== CCT3 (T-complex protein 1 subunit gamma) in Macaca mulatta ==

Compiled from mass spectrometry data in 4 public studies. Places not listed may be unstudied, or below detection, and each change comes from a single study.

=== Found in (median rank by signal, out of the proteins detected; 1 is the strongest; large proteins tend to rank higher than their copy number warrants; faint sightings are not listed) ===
stomach | rank 38 of 6600 (1 study)
spleen | rank 58 of 6400 (1 study)
ileocecum | rank 130 of 5300 (1 study)
fallopian tube | rank 140 of 6400 (1 study)
pituitary gland | rank 160 of 7200 (1 study)
duodenum | rank 150 of 5900 (1 study)
lung | rank 150 of 6200 (1 study)
cecum | rank 230 of 6500 (1 study)
thymus | rank 240 of 6800 (1 study)
carotid artery | rank 200 of 4500 (1 study)
hypothalamus | rank 250 of 6100 (1 study)
hippocampus | rank 240 of 5800 (1 study)
adrenal gland | rank 280 of 7100 (1 study)
supramarginal gyrus | rank 280 of 6200 (1 study)
uterus | rank 270 of 4800 (1 study)
superior temporal gyrus | rank 300 of 6000 (1 study)
skin of back | rank 310 of 5300 (1 study)
ovary | rank 300 of 4400 (1 study)
seminal plasma | rank 200 of 1600 (1 study)
kidney | rank 390 of 5900 (1 study)
primary visual cortex | rank 200 of 1200 (1 study)
entorhinal cortex | rank 210 of 1300 (1 study)
aortic arch | rank 410 of 4800 (1 study)
frontal pole | rank 470 of 6000 (1 study)
liver | rank 470 of 4900 (1 study)
facial skin | rank 410 of 3400 (1 study)
pancreas | rank 530 of 5300 (1 study)
femoral vein | rank 430 of 3300 (1 study)
thyroid gland | rank 600 of 5000 (1 study)
femoral artery | rank 510 of 3500 (1 study)
heart | rank 510 of 3300 (1 study)
dorsolateral prefrontal cortex | rank 300 of 1100 (1 study)
skeletal muscle | rank 580 of 2000 (1 study)

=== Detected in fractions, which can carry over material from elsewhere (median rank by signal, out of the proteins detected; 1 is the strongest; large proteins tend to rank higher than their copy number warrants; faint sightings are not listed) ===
lens nucleus, water-insoluble fraction | rank 78 of 270 (1 study)